OsJ_22426 (T-complex protein 1 subunit eta) in Oryza sativa

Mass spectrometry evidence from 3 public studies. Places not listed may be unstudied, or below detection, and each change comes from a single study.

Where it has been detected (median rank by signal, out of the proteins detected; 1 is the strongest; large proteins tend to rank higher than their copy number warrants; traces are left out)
cultured cells | rank 200 of 1900 (1 study)
seed | rank 650 of 6000 (1 study)

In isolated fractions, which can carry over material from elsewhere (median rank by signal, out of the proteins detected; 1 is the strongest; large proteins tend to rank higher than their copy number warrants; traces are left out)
leaf sheath, plasma membrane | rank 350 of 1900 (1 study)
leaf, plasma membrane | rank 490 of 2000 (1 study)